Title: MIF (Macrophage migration inhibitory factor) in Ovis aries [Q1ZZU7]

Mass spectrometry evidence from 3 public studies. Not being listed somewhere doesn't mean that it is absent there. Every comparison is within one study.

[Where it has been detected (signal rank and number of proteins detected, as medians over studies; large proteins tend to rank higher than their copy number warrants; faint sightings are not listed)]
• liver [#190 of 3400 (1 study)]
• lymphatic muscle cells [#510 of 770 (1 study)]

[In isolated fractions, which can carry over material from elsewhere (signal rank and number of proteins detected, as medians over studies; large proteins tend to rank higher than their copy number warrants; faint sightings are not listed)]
• amniotic epithelial cells, culture medium [#260 of 2400 (1 study)]